Homo sapiens HAUS4 HAUS augmin-like complex subunit 4

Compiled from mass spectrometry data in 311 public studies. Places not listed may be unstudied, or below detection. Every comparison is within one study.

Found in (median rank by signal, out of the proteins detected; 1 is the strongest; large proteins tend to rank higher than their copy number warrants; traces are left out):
- MUTZ-3 cells — #320 of 4200 (1 study)
- SiHa cells — #480 of 1400 (1 study)
- CD8+ CAR-T cells — #1500 of 6400 (1 study)
- skeletal muscle fibers — #1400 of 3200 (1 study)
- MelJuSo cells — #2100 of 6700 (1 study)
- THP-1 macrophages (Homo sapiens with Vaccinia virus) — #2200 of 7200 (1 study)
- LM2 cells — #2400 of 7400 (1 study)
- NALM-6 cells — #2600 of 8100 (1 study)
- iPSC-derived midbrain progenitor cells — #2500 of 6700 (1 study)
- TEX cells — #2500 of 6800 (1 study)
- A549-ACE2 cells (Homo sapiens with Severe acute respiratory syndrome coronavirus 2) — #2500 of 6300 (1 study)
- A549-ACE2 cells — #2500 of 6300 (1 study)
- MM.1S cells — #2900 of 7600 (2 studies, 760 to 5000)
- HCT-15 cells — #2600 of 5900 (2 studies, 1300 to 3900)
- 1321N1 cells — #3600 of 11000 (1 study)
- T cells — #2300 of 4400 (1 study)
- MDA-MB-231-LM2 cells — #2600 of 5600 (1 study)
- Caco-2 cells — #3000 of 7100 (2 studies, 1800 to 4100)
- lymphoma cell lines — #3400 of 9100 (1 study)
- QBI-293 cells — #3100 of 7000 (1 study)
- U937 cells — #3100 of 6800 (2 studies, 3000 to 3100)
- Flp-In T-REx 293 cells — #3400 of 8300 (1 study)
- Burkitt lymphoma tumor — #2600 of 4900 (1 study)
- Jurkat cells — #3100 of 6700 (12 studies, middle half 2500 to 3300)
- naive pluripotent stem cells — #2500 of 4300 (1 study)
- neural progenitor cells — #3300 of 7500 (2 studies, 2900 to 3600)
- OV81.2 cells — #3200 of 7200 (1 study)
- MOLT-4 cells — #2900 of 5600 (2 studies, 2400 to 3300)
- HAP1 cells — #3300 of 7100 (10 studies, middle half 3000 to 3700)
- K562 cells — #3200 of 7000 (15 studies, middle half 2900 to 4000)
- KBM-7 cells — #3400 of 7500 (1 study)
- A2780 cells — #3400 of 7600 (2 studies, 2900 to 3900)
- THP-1 macrophages — #3100 of 6300 (2 studies, 2400 to 3800)
- LNCaP AI cells — #3300 of 6700 (1 study)
- iPSC-derived cardiomyocytes — #4200 of 11000 (1 study)
- prostate cancer cells — #3900 of 9600 (1 study)
- CD4+ T cells — #3500 of 7700 (2 studies, 2700 to 4400)
- Flp-In 293 cells — #3500 of 7700 (1 study)
- medulloblastoma — #3600 of 8200 (1 study)
- 293T cells — #3500 of 7600 (1 study)
- medulloblastoma tumor — #3700 of 8300 (1 study)
- 293T cells (Homo sapiens with Severe acute respiratory syndrome coronavirus 2) — #3600 of 7600 (1 study)
- hematopoietic stem cells — #2400 of 3500 (1 study)
- Merkel cell carcinoma xenograft tumor (Homo sapiens with Mus musculus) — #4200 of 11000 (1 study)
- U1 cells (Homo sapiens with Human immunodeficiency virus 1) — #3300 of 6400 (1 study)
- 143B cells — #2800 of 4500 (1 study)
- SH-SY5Y cells — #3800 of 8000 (8 studies, middle half 3400 to 4200)
- HEK293 Flp-In cells — #3900 of 8400 (1 study)
- LS1034 cells — #3800 of 7900 (1 study)
- MEL202 R625G-DEG cells — #3900 of 7900 (1 study)
- MIA PaCa-2 cells — #3600 of 7000 (3 studies, 3000 to 5300)
- HEK293T cells — #3700 of 7200 (19 studies, middle half 2800 to 3900)
- Kasumi-1 cells — #2900 of 4500 (1 study)
- KM12 cells — #3600 of 6700 (1 study)
- soleus muscle — #3300 of 5800 (1 study)
- 2-cell embryo — #3400 of 6100 (1 study)
- LS180 cells — #4600 of 11000 (1 study)
- brain organoids (Homo sapiens with Oropouche virus) — #3200 of 5200 (1 study)
- THP-1 cells — #3500 of 6200 (4 studies, 2200 to 3700)
- NCI-H2030 cells — #4000 of 7900 (1 study)
- EA.hy926 cells — #4000 of 7900 (2 studies, 3300 to 4600)
- germinal vesicle oocytes — #3500 of 6000 (1 study)
- SUM159PT cells — #3600 of 6400 (3 studies, 3500 to 3900)
- Huh7 cells (Homo sapiens with Severe acute respiratory syndrome coronavirus 2) — #3900 of 7600 (1 study)
- mesangial cells — #3700 of 6800 (1 study)
- T-REx-293 cells — #3800 of 7100 (2 studies, 3100 to 4500)
- GP2d cells — #3600 of 6200 (1 study)
- embryonic stem cells — #4300 of 9000 (3 studies, 4200 to 5200)
- renal proximal tubular epithelial cells (Homo sapiens with BK polyomavirus) — #3900 of 7500 (1 study)
- MCF10A cells — #3900 of 7500 (2 studies, 3300 to 4600)
- giant cell tumor of bone cells — #3800 of 7000 (1 study)
- brain endothelial cells — #4200 of 8500 (1 study)
- DLD-1 cells — #4300 of 8900 (3 studies, 4100 to 5900)
- MEG-01 cells — #3900 of 7400 (1 study)
- Ewing sarcoma xenograft tumors (Homo sapiens with Mus musculus) — #3400 of 5600 (1 study)
- dermal microvascular endothelial cells — #3800 of 6700 (2 studies, 3500 to 4100)
- HEK293 cells — #3900 of 7200 (23 studies, middle half 3400 to 4300)
- EBC-1 cells — #3900 of 7100 (1 study)
- urothelial cells (Homo sapiens with BK polyomavirus) — #4000 of 7500 (1 study)
- MCF7 cells — #4100 of 7800 (9 studies, middle half 3900 to 4300)
- A549 cells (Homo sapiens with Simian adenovirus Y25 with Severe acute respiratory syndrome coronavirus 2) — #3700 of 6400 (1 study)
- induced pluripotent stem cells — #4100 of 7800 (9 studies, middle half 3900 to 4600)
- pelvis bone marrow — #3500 of 5500 (1 study)
- SW480 cells — #4100 of 7700 (4 studies, 1900 to 5400)
- CD4+ CAR-T cells — #3400 of 5100 (1 study)
- hESC-derived organoids — #4000 of 7200 (1 study)
- T47D cells — #3500 of 5600 (1 study)
- HCT116 cells — #4100 of 7600 (10 studies, middle half 3600 to 4500)
- AC16 cells — #3800 of 6500 (2 studies, 3700 to 3900)
- mobilized peripheral blood CD34+ cells — #4300 of 8300 (1 study)
- A549 cells — #4200 of 7900 (11 studies, middle half 3800 to 4800)
- aortic endothelial cells — #4400 of 8600 (1 study)
- urothelial cells — #4100 of 7500 (1 study)
- BT-20 cells — #4300 of 8100 (1 study)
- RC-K8 cells — #4200 of 7800 (1 study)
- OCI-Ly1 cells — #4200 of 7900 (1 study)
- SEM cells — #4300 of 8100 (1 study)
- Ramos cells — #3900 of 6700 (2 studies, 3300 to 4500)
- Caco-2 cells (Homo sapiens with Severe acute respiratory syndrome coronavirus 2) — #4100 of 7400 (1 study)
- BT-549 cells — #3800 of 6100 (2 studies, 3100 to 4400)
- iPSC-derived neuronal cells — #4200 of 7600 (1 study)
- renal proximal tubular epithelial cells — #4200 of 7500 (1 study)
- SK-MEL-147 cells — #4300 of 8000 (1 study)
- cardiac organoids — #3900 of 6600 (1 study)
- luminal progenitor cells — #3700 of 5800 (1 study)
- colorectal cancer organoids — #3800 of 6200 (1 study)
- K029A cells — #3900 of 6300 (1 study)
- MDA-MB-231 cells — #4100 of 7100 (8 studies, middle half 3400 to 4700)
- THP-1 cells (Homo sapiens with Semliki Forest virus) — #3400 of 4900 (1 study)
- EGI-1 cells — #3700 of 5800 (1 study)
- Calu-3 cells (Homo sapiens with Severe acute respiratory syndrome coronavirus 2) — #4200 of 7400 (2 studies, 4200 to 4300)
- KM12SM cells — #4000 of 6700 (1 study)
- A431 cells — #4400 of 8000 (2 studies, 4000 to 4800)
- ML-2 cells — #3800 of 5800 (1 study)
- SK-MEL-28 cells — #5100 of 11000 (1 study)
- Huh7 cells — #4300 of 7600 (7 studies, 370 to 4700)
- Hs 578T cells — #3700 of 5500 (1 study)
- H460 cells — #4000 of 6500 (1 study)
- leukemic stem/progenitor cells — #4400 of 7800 (1 study)
- vertebra bone marrow — #3700 of 5400 (1 study)
- osteosarcoma cells — #4200 of 7100 (1 study)
- HL-60 cells — #3800 of 5700 (3 studies, 3500 to 3900)
- U2OS cells — #4400 of 7800 (6 studies, 4000 to 5300)
- MV4-11 cells — #4300 of 7400 (3 studies, 3000 to 4300)
- HT-29 cells — #4800 of 9100 (3 studies, 4200 to 4800)
- iPSC-derived astrocytes (Homo sapiens with JC polyomavirus) — #4400 of 7600 (1 study)
- NCI-H1975 cells — #4500 of 7900 (1 study)
- GSC456 glioblastoma stem cells — #4200 of 7000 (1 study)
- embryoid bodies — #4300 of 7200 (1 study)
- 22Rv1 cells — #4100 of 6600 (2 studies, 4100 to 4200)
- fibroblasts (Homo sapiens with human cytomegalovirus) — #4100 of 6600 (1 study)
- RKO cells — #4300 of 7200 (2 studies, 4200 to 4400)
- SK-MEL-2 cells — #4100 of 6600 (1 study)
- JJN-3 cells — #4700 of 8400 (1 study)
- HaCaT cells (Homo sapiens with Human alphaherpesvirus 1) — #3900 of 5800 (1 study)
- Ewing sarcoma cells — #4400 of 7300 (1 study)
- BLM cells — #4500 of 7700 (1 study)
- LPS141 cells — #4200 of 6600 (1 study)
- MDA-MB-468 cells — #4200 of 6700 (3 studies, 3400 to 5100)
- HaCaT cells — #4700 of 8400 (3 studies, 3700 to 4800)
- OVCAR-8 cells — #4200 of 6600 (1 study)
- HUVEC — #4900 of 8900 (2 studies, 4600 to 5200)
- HepG2 cells — #4600 of 8000 (6 studies, 840 to 5500)
- Huh7 cells (Homo sapiens with MERS coronavirus) — #4300 of 6900 (1 study)
- D283 Med cells — #5100 of 9600 (1 study)
- A549-hACE2 cells (Homo sapiens with Severe acute respiratory syndrome coronavirus 2) — #4300 of 6700 (1 study)
- A375 cells — #4300 of 6800 (5 studies, 3500 to 4700)
- SW1463 cells — #4900 of 8600 (1 study)
- NCI-H929 cells — #4900 of 8500 (1 study)
- kidney endothelial cells — #4900 of 8500 (1 study)
- bone marrow mesenchymal stem cells — #4400 of 7100 (1 study)
- A673 cells — #4200 of 6300 (1 study)
- GAMG cells — #4500 of 7400 (1 study)
- SNU-C5 cells (Homo sapiens with Escherichia coli) — #5100 of 9100 (1 study)
- hTERT RPE-1 cells — #4700 of 7800 (2 studies, 4700 to 4800)
- MFM223 and MDA-MB-231 cells — #4500 of 6900 (1 study)
- HMC3 cells — #4800 of 8100 (2 studies, 4400 to 5300)
- placenta barrier model — #4600 of 7200 (1 study)
- HFFF-TERT fibroblasts (Homo sapiens with Human betaherpesvirus 5) — #4700 of 7800 (1 study)
- A549-hACE2 cells — #4400 of 6700 (1 study)
- SNU-C5 cells — #4800 of 8000 (1 study)
- IMR-90 cells — #4700 of 7500 (1 study)
- SW620 cells — #4600 of 7200 (1 study)
- lung endothelial cells — #5000 of 8500 (1 study)
- LNCaP cells — #4500 of 6700 (3 studies, 4100 to 5200)
- iPSC-derived macrophages — #5200 of 9100 (1 study)
- Ishikawa cells — #4500 of 6800 (1 study)
- RCC4 cells — #4400 of 6300 (1 study)
- Calu-3 cells — #4700 of 7400 (1 study)
- COR-L24 cells — #5100 of 8500 (1 study)
- cerebral organoids — #4800 of 7700 (2 studies, 4600 to 5000)
- NCI-H1568 cells — #4700 of 7200 (1 study)
- iPSC-derived microglia — #4500 of 6500 (1 study)
- HT-1080 cells — #5100 of 8500 (2 studies, 5000 to 5300)
- A549 cells (Homo sapiens with Influenza A virus) — #5200 of 8800 (2 studies, 4900 to 5600)
- HMy2.C1R cells — #5000 of 7700 (1 study)
- NCI-H660 cells — #5500 of 9500 (1 study)
- PC-3 cells — #5200 of 8300 (2 studies, 4700 to 5600)
- foreskin fibroblasts — #4800 of 7200 (1 study)
- SaOS-2 cells — #4800 of 7000 (1 study)
- osteoblasts — #4800 of 7100 (1 study)
- liver endothelial cells — #5300 of 8400 (1 study)
- induced neurons — #5200 of 8100 (2 studies, 4200 to 6200)
- cancer cell lines — #5000 of 7300 (1 study)
- OPM-2 cells — #5200 of 8100 (1 study)
- 1BR3-hTERT cells — #5000 of 7400 (1 study)
- VCaP cells — #5000 of 7100 (1 study)
- fibroblasts — #5100 of 7600 (1 study)
- LP-1 cells — #5300 of 8100 (1 study)
- lentoid bodies — #5600 of 8700 (1 study)
- cardiac endothelial cells — #5500 of 8400 (1 study)
- blood outgrowth endothelial cells — #5600 of 8300 (1 study)
- endothelial colony forming cells — #5600 of 8300 (1 study)
- MAST109 cells — #5900 of 8700 (1 study)
- glioblastoma — #5700 of 8300 (2 studies, 4400 to 7100)
- Mast97 cells — #5900 of 8700 (1 study)
- iPSC-derived neural cells — #5800 of 8300 (1 study)
- PANC-1 cells — #6000 of 8600 (1 study)
- colorectal tumor — #6700 of 10000 (1 study)

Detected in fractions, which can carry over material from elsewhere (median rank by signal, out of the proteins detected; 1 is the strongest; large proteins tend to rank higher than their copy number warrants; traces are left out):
- KE-37 cells, centrosomes — #200 of 3000 (1 study)

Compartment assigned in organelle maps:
- nucleus (UniProt gives cytoplasm and cytoskeleton) — U2OS cells, CFBE41o- cells
- centrosome — HEK293 cells
- nucleus/chromatin (UniProt gives cytoplasm and cytoskeleton) — U2OS cells

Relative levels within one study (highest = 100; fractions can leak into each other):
- Jurkat cells 100, HEK293T cells 66, SK-N-AS cells 65, CAL-33 cells 47
- SNU-387 cells 100, PH5CH hepatocytes 74, Huh7 cells 50, Hep3B cells 31, down to PLC/PRF/5 cells 5
- MIA PaCa-2 cells 100, PANC-1 cells 24, AsPC-1 cells 23, HPAC cells 11, down to Panc 10.05 cells 4

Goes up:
- 22Rv1 prostate cancer cells vs benign RWPE-1 cells, both in MEM — human 22Rv1 prostate cancer cells vs human RWPE-1 benign prostate epithelial cells — 1.6× (n=3)
- EBV infection (4 days) vs uninfected — primary B cells isolated from human peripheral blood and cultured — 1.7× (n=3)
- EBV infection (7 days) vs uninfected — primary B cells isolated from human peripheral blood and cultured — 1.6× (n=3)
- EBV infection (14 days) vs uninfected — primary B cells isolated from human peripheral blood and cultured — 1.5× (n=3)
- SARS-CoV-2 infection (24 h) vs mock — human Calu-3 cells — 1.6× (n=3)
- BRG1 knockout after 8 months vs early time point — human HCT116 colorectal cancer cells — 1.3× (n=2)
- ATP5MG-tFT expression vs no fusion protein — human HEK293 Flp-In T-REx cells — quantified only in ATP5MG-tFT (n=4)
- ATG12 knockout vs wild type — day-12 induced neurons derived from human H9 embryonic stem cells — 1.4× (n=3)
- iPSC 201B7 vs parental dermal fibroblasts — human induced pluripotent stem cells 201B7 vs human dermal fibroblasts HDF1388 in culture — 15× (n=3)
- chronic BRAF-inhibitor resistant vs parental, both DMSO-treated — human K029A melanoma cells — 1.9× (n=3)
- LNCaP prostate cancer cells vs benign RWPE-1 cells, both in MEM — human LNCaP prostate cancer cells vs human RWPE-1 benign prostate epithelial cells — 1.6× (n=3)
- large cell neuroendocrine carcinoma vs adenocarcinoma — early-stage non-small cell lung cancer tumours — 1.6× (n=10)
- PC3 prostate cancer cells vs benign RWPE-1 cells, both in MEM — human PC3 prostate cancer cells vs human RWPE-1 benign prostate epithelial cells — 1.5× (n=3)
- 48 h after enzymatic dissociation vs undissociated monolayer — human induced pluripotent stem cell-derived retinal pigment epithelium monolayers — 1.3× (n=3)
- MVA infection with cytosine arabinoside (12 h) vs mock-infected (12 h) — PMA-differentiated human THP-1 macrophages — 1.3× (n=2)

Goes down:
- 6 Gy irradiation (48 h) vs untreated, in PBRM1 knockout cells — human 1BR3-hTERT immortalized fibroblasts — 1.6× (n=2)
- doxycycline-induced EWSR1-FLI1 knockdown vs untreated — human A673 Ewing sarcoma cells with doxycycline-inducible EWSR1-FLI1 shRNA — 1.6× (n=3)
- osteogenic induction for 14 days vs growth medium (day 0), control shRNA cells — human ASC/TERT1 adipose-derived mesenchymal stem cells carrying a control shRNA vector — 1.7× (n=3)
- 20 µM E2 vs untreated — human BT474 breast cancer cells — 2.5× (n=4)
- tazemetostat vs DMSO, wild-type HIV-1 infection — human CD4+ T cells infected in vitro with wild-type HIV-1 — 1.8× (n=6)
- cortical organoids (IDMA medium) vs undifferentiated iPSCs — 10-week cortical organoids differentiated from human induced pluripotent stem cells vs human induced pluripotent stem cells (UCLiOO017-A-1 line) — quantified only in iPSC (n=3)
- Torin plus ATR inhibitor vs Torin alone — cultured human cells (FamB set) — 1.4× (n=4)
- orthochromatic stage vs polychromatophilic stage — FACS-sorted erythroid cells from in vitro differentiation of human CD34+ hematopoietic stem and progenitor cells — 1.5× (n=4)
- NUP58 hypomorphic mutant clones vs empty vector control, both early passage — human HAP1 cells — 1.3× (n=3)
- CB039 (24 h) vs DMSO — human HCT-116 colon cancer cells — 1.5× (n=4)
- PHD2 and GSTP1 double knockout vs control — human HT29 colorectal cancer cells — 1.7× (n=3)
- replicative senescent vs proliferative — NP-40-insoluble fraction of human IMR90 lung fibroblasts — 2.1× (n=4)
- replicative senescent vs proliferative, both ATP-supplemented — NP-40-insoluble fraction of human IMR90 lung fibroblasts — 1.7× (n=4)
- replicative senescent vs proliferative — total lysate of human IMR90 lung fibroblasts — 1.6× (n=4)
- Inflachromene (5 days) vs untreated — proliferative early-passage human IMR90 lung fibroblasts — 3.8× (n=3)
- DMAG-17 (3 days) vs untreated — proliferative early-passage human IMR90 lung fibroblasts — 1.6× (n=3)
- serum starvation (0.01% FBS, 1 day) vs complete medium — proliferative early-passage human IMR90 lung fibroblasts — 1.5× (n=3)
- Ngn2-induced neurons (18 days) vs hiPSCs — human hiPSC-derived Ngn2-induced neurons vs human hiPSCs — 7× (n=2)
- day 4 vs day 0 of neuronal differentiation — H9 human embryonic stem cells differentiating into induced neurons by NGN2 induction — 1.3× (n=2)
- day 6 vs day 0 of neuronal differentiation — H9 human embryonic stem cells differentiating into induced neurons by NGN2 induction — 1.4× (n=2)
- day 8 vs day 0 of neuronal differentiation — H9 human embryonic stem cells differentiating into induced neurons by NGN2 induction — 1.6× (n=2)
- day 10 vs day 0 of neuronal differentiation — H9 human embryonic stem cells differentiating into induced neurons by NGN2 induction — 1.8× (n=2)
- day 12 vs day 0 of neuronal differentiation — H9 human embryonic stem cells differentiating into induced neurons by NGN2 induction — 1.9× (n=2)
- day 7 of neuronal induction vs undifferentiated iPSCs — human iPSC-derived cells carrying doxycycline-inducible NGN2, cultured feeder-free — 2.7× (n=3)
- day 14 of neuronal induction vs undifferentiated iPSCs — human iPSC-derived cells carrying doxycycline-inducible NGN2, cultured feeder-free — 1.7× (n=3)
- day 17 of differentiation vs day 0 — human induced pluripotent stem cells differentiated into keratinocytes in culture — 2× (n=5)
- day 7 of neuronal differentiation vs undifferentiated iPSCs — human KOLF2.1J iPSCs differentiated into neurons in culture — 4.2× (n=5)
- day 5 vs day 0 of doxycycline-induced NGN3 differentiation — human NGN3-inducible iPSC-derived neurons (NGN3m line) differentiated in culture — 1.8× (n=3)
- day 5 vs day 3 of doxycycline-induced NGN3 differentiation — human NGN3-inducible iPSC-derived neurons (NGN3m line) differentiated in culture — 1.8× (n=3)
- day 4 of differentiation vs day 0 iPSCs — human Ff-I01 iPSCs differentiated into hepatocyte-like cells in 2D culture — 2× (n=2)
- day 7 of differentiation vs day 0 iPSCs — human Ff-I01 iPSCs differentiated into hepatocyte-like cells in 2D culture — 2.7× (n=3)
- day 9 of differentiation vs day 0 iPSCs — human Ff-I01 iPSCs differentiated into hepatocyte-like cells in 2D culture — 2.8× (n=3)
- day 11 of differentiation vs day 0 iPSCs — human Ff-I01 iPSCs differentiated into hepatocyte-like cells in 2D culture — 3.6× (n=3); this study has 3 more such comparisons
- pitavastatin (24 h) vs DMSO, in BRAF-inhibitor resistant cells — human K029A melanoma cells — 1.3× (n=3)
- differentiation day 1 (24 h) vs proliferating myoblasts (day -1) — immortalized human KM155C25 skeletal muscle satellite cells — 1.5× (n=3)
- differentiation day 2 (48 h) vs proliferating myoblasts (day -1) — immortalized human KM155C25 skeletal muscle satellite cells — 1.7× (n=3)
- differentiation day 3 (72 h) vs proliferating myoblasts (day -1) — immortalized human KM155C25 skeletal muscle satellite cells — 2× (n=3)
- differentiation day 4 (96 h) vs proliferating myoblasts (day -1) — immortalized human KM155C25 skeletal muscle satellite cells — 2.1× (n=3)
- 10 nM R1881 vs ethanol vehicle — human LNCaP cells grown in charcoal-stripped serum medium — 3.7× (n=3)
- tamoxifen-resistant (TAMR) vs parental, both serum-starved and unstimulated — human MCF7 breast cancer cells — 1.5× (n=3)
- palbociclib (7 days) vs DMSO, in serum-containing medium — human MDA-MB-231 breast cancer cells — 1.6× (n=2)
- palbociclib (7 days) vs DMSO, serum-free medium for the last 24 h — human MDA-MB-231 breast cancer cells — 1.4× (n=3)
- palbociclib (24 h) vs DMSO — human MM.1S multiple myeloma cells — 1.4× (n=2)
- IFN-γ (48 h) vs no IFN-γ, both with PTP4A1 siRNA — human NCI-H1944 lung adenocarcinoma cells — 1.3× (n=3)
- doxycycline-induced CDS2 knockout vs DMSO vehicle — human OMM2.5 uveal melanoma cells expressing Cas9 with a doxycycline-inducible CDS2 sgRNA — 1.4× (n=3)
- RMC-7977 (168 h) vs DMSO — human PANC-1 pancreatic cancer cells — 1.8× (n=3)
- day 59 duct-like organoids vs day 13 pancreatic progenitors — pancreatic cells differentiated in vitro from human embryonic stem cell line HUES8 — 1.9× (n=3)
- 500 nM brequinar (7 days) vs DMSO — human PaTu-8902 pancreatic cancer cells — 1.5× (n=3)
- 5 uM brequinar (7 days) vs DMSO — human PaTu-8902 pancreatic cancer cells — 1.8× (n=3)
- day 3 vs day 0 of neuronal induction, 2D culture — human ReNcell neural stem cells differentiated into neurons — 1.5× (n=2)
- day 8 vs day 0 of neuronal induction, 2D culture — human ReNcell neural stem cells differentiated into neurons — 1.9× (n=2)
- day 18 vs day 0 of neuronal induction, 2D culture — human ReNcell neural stem cells differentiated into neurons — 1.7× (n=2)
- FT671 vs DMSO, undifferentiated — human SH-SY5Y neuroblastoma cells — 1.5× (n=3)
- differentiation for 10 days vs undifferentiated, wild type — human SH-SY5Y neuroblastoma cells — 2.7× (n=3)
- PMA-differentiated M0 macrophages vs undifferentiated THP-1 monocytes — PMA-differentiated human THP-1 macrophages vs human THP-1 cells — 1.7× (n=3)

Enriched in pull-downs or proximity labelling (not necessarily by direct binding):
- biotin labeling vs no biotin, both after bafilomycin A1 pretreatment — streptavidin pull-downs from human cells expressing miniTurbo-OPTN-GFP — 5.7× (n=4)
- PLK1-3HA pull-down vs control pull-down — anti-HA pull-downs from human cultured cells arrested in mitosis with nocodazole and treated with BI-2536 — 5.2× (n=6)
- HA-miniTurboID-DPP9 S730A pull-down vs cells without bait, both with thapsigargin — streptavidin pull-downs of biotinylated proteins from human HEK293 DPP9 knockout Flp-In T-REx cells — quantified only in mTB-DPP9 S730A bait (n=2)
- TurboID-RNF10 (24 h) pull-down vs TurboID-eGFP (6 h induction) pull-down — streptavidin pull-downs of biotinylated proteins from human HEK293 Flp-In cells expressing TurboID-RNF10 vs streptavidin pull-downs of biotinylated proteins from human HEK293 Flp-In cells expressing TurboID-eGFP — 6× (n=3)
- GlcNAz labeling vs no GlcNAz — GlcNAz click-chemistry pull-downs from human HEK293T cells — 7× (n=3)
- 673A-MA probe pull-down vs DMSO no-probe control — streptavidin pull-downs from human cells with doxycycline-induced NRAS Q61R expression after 14 days of senescence induction — quantified only in 673A-MA probe (n=4)

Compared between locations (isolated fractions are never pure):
- nucleus vs cytosol, resting cells — Homo sapiens CD4+ T cells — 2× lower (n=3)
- foreskin fibroblasts vs H9 embryonic stem cells — Homo sapiens — 1.5× lower (n=3)
- foreskin fibroblasts vs HS980 embryonic stem cells — Homo sapiens — 1.4× lower (n=3)
- HepG2 cells vs PH5CH hepatocytes — Homo sapiens — 3.8× lower (n=3)
- HLE cells vs PH5CH hepatocytes — Homo sapiens — 4.2× lower (n=3)